## SCRN2 (Secernin 2) in Gallus gallus [A0A1D5PBU7]

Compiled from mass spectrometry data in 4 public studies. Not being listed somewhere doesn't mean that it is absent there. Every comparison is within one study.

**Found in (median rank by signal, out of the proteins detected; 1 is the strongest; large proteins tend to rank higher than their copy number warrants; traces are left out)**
• breast muscle	rank 870 of 1300 (1 study)
• liver	rank 2000 of 5300 (1 study)
• bursa of Fabricius (Gallus gallus with Reticuloendotheliosis virus)	rank 3600 of 5600 (1 study)
• brain	rank 4100 of 6300 (1 study)